## GLYMA_13G113200 – Thioredoxin-dependent peroxiredoxin, Glycine max

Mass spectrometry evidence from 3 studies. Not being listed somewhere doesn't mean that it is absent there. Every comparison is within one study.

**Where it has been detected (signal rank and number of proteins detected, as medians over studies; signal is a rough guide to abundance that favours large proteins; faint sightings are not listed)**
- leaf — no. 390 of 1800 (3 studies, 160 to 520)
- leaf (Glycine max with Tetranychus urticae) — no. 340 of 840 (1 study)

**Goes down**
- leaves of soybean plants (Glycine max); Tetranychus urticae infestation (21 days) vs not infested: 3-fold (n=3)